## Oryza sativa Os09g0535000 (Os09g0535000 protein)

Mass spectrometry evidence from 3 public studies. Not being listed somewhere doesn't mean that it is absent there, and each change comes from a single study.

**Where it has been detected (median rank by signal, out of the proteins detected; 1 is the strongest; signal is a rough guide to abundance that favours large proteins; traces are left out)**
leaf (Oryza sativa with Schizotetranychus oryzae) — no. 71 of 510 (1 study)
shoot (Oryza sativa with Rhizoctonia solani) — no. 260 of 4300 (1 study)
shoot — no. 270 of 4300 (1 study)
cultured cells — no. 240 of 1900 (1 study)